Title: Acylcarnitines in human glioma stem cells (GSC 8-11) after ACADM shRNA knockdown versus scrambled shRNA

Patient-derived glioma stem cells of the GSC 8-11 line were transduced with lentiviral shRNAs against ACADM or with a scrambled control hairpin, then selected with puromycin. ACADM encodes medium-chain acyl-CoA dehydrogenase, which catalyses the first step of mitochondrial beta-oxidation for fatty acyl chains of roughly four to twelve carbons. Acylcarnitines, the carnitine-bound forms in which fatty acids are carried into mitochondria, were quantified in cell pellets by targeted LC-MS/MS.

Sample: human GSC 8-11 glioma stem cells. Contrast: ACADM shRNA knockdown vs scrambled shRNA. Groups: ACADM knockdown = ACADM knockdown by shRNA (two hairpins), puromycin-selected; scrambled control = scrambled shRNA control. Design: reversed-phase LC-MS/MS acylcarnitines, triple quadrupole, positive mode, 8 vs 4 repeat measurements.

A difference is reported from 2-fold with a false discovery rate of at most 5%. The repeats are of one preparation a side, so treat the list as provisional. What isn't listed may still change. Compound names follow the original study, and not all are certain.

Of 28 compounds tested, none was higher and 10 lower in “ACADM knockdown” than in “scrambled control”.

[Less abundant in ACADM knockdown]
compound,fold,same direction in
CAR 20:2,2.7×,8/8
CAR 18:2;OH,2.6×,8/8
CAR 18:0,2.6×,8/8
CAR 16:1,2.5×,8/8
CAR 20:1,2.4×,8/8
CAR 20:0,2.3×,8/8
CAR 14:1,2.2×,8/8
CAR 18:3,2.1×,8/8
CAR 20:4,2.1×,8/8
CAR 12:0;OH,2.1×,8/8

The species that fall are mostly long-chain acylcarnitines of 16 to 20 carbons, together with C14:1 and hydroxylated C18:2 and C12:0. Apart from hydroxylated C12:0, the medium-chain species that ACADM acts on directly are not among those falling. Each sample is a single cell pellet split into four aliquots: one pellet per hairpin for the knockdown and one for the control. The spread therefore reflects measurement rather than culture-to-culture variation, although both hairpins shift in the same direction.